## Dynein light intermediate chain (DYNC1LI2), Gallus gallus

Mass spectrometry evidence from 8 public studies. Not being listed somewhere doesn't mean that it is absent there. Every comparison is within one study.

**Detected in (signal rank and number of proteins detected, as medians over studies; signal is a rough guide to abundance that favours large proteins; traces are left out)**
* brain  #360 of 6300 (1 study)
* embryonic fibroblasts  #550 of 2300 (1 study)
* bursa of Fabricius (Gallus gallus with Reticuloendotheliosis virus)  #1500 of 5600 (1 study)
* skeletal muscle  #710 of 1000 (1 study)
* chondrogenic micromass culture  #1800 of 5900 (1 study)
* liver  #2000 of 5300 (1 study)
* DT40 cells  #2700 of 6100 (1 study)
* midbrain  #2800 of 5800 (1 study)

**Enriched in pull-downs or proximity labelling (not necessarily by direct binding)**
* pull-downs of centriolar satellites from sucrose gradient fractions of chicken STIL knockout DT40 cells expressing PCM1-GFP | anti-GFP pull-down of PCM1-GFP vs IgG control pull-down, in STIL knockout cells | quantified only in anti-GFP PCM1 (n=4)
* pull-downs of centriolar satellites from sucrose gradient fractions of chicken CEP152 knockout DT40 cells expressing PCM1-GFP | anti-GFP pull-down of PCM1-GFP vs IgG control pull-down, in CEP152 knockout cells | quantified only in anti-GFP PCM1 (n=3)